== RNA binding motif protein 15 (RBM15), Sus scrofa ==

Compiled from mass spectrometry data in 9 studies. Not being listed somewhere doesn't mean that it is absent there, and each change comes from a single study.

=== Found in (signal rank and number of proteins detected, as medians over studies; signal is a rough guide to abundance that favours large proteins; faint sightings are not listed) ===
- ileum  #1100 of 3300 (1 study)
- granulosa cells  #1300 of 4300 (1 study)
- pancreatic ductal organoids  #2300 of 8300 (1 study)
- pancreas  #2100 of 6500 (2 studies, 1600 to 2600)
- duodenum  #1700 of 3500 (1 study)
- jejunum  #1700 of 3500 (1 study)
- proximal colon  #2000 of 3500 (1 study)
- liver  #2700 of 5600 (1 study)
- cecum  #2400 of 3500 (1 study)
- anterior pituitary cells  #3200 of 6400 (1 study)
- left ventricle  #2900 of 5000 (1 study)
- right ventricle  #3000 of 5000 (1 study)
- right atrium  #3000 of 5200 (1 study)
- left atrium  #3100 of 5200 (1 study)
- longissimus dorsi muscle  #3400 of 5100 (1 study)